Chlorocebus sabaeus IRF2BP2 – Interferon regulatory factor 2 binding protein 2

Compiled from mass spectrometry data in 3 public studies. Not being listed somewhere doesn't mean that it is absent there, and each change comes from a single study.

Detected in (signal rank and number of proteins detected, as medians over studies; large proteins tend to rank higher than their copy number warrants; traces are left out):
  Vero E6 cells; rank 2700 of 6100 (1 study)
  Vero E6 cells (Chlorocebus sabaeus with Severe acute respiratory syndrome coronavirus 2); rank 2700 of 5300 (2 studies, 2600 to 2800)
  COS-7 cells; rank 4500 of 7900 (1 study)